Bos taurus SLC30A1 (Solute carrier family 30 member 1)

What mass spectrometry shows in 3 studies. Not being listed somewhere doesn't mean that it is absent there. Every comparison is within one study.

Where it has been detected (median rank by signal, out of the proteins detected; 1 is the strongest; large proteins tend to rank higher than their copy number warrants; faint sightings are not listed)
myoblasts | #2200 of 4800 (1 study)
testis | #2700 of 4400 (1 study)
granulosa cells | #2700 of 4100 (1 study)

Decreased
conventional differentiation medium vs undifferentiated myoblasts in myoblast medium [primary bovine myoblast lines derived from skeletal muscle and expanded in culture]: 1.8× (n=2)